## TG 16:0_18:1_20:0

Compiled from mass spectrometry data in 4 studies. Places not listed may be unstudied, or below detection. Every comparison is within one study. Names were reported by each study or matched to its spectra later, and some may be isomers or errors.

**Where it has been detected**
• U2OS cells (Homo sapiens)  1 study
• ear skin (Mus musculus)  1 study
• liver (Mus musculus)  1 study
• liver tumor (Mus musculus)  1 study
• blood plasma (Rattus norvegicus)  1 study

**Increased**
• dimerizer (8 h) vs untreated, in human U2OS osteosarcoma cells expressing Dmr-PERK: 1.9-fold (n=3)
• dimerizer (24 h) vs untreated, in human U2OS osteosarcoma cells expressing Dmr-PERK: 3.4-fold (n=3)

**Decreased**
• high-fat diet vs low-fat control diet, before meal, in blood plasma of rats fed a high-fat diet vs blood plasma of rats fed a low-fat control diet: 1.8-fold (n=10)
• Spade vs wild type at 10 weeks, in ear skin of mice at 10 weeks of age: 12-fold (n=3)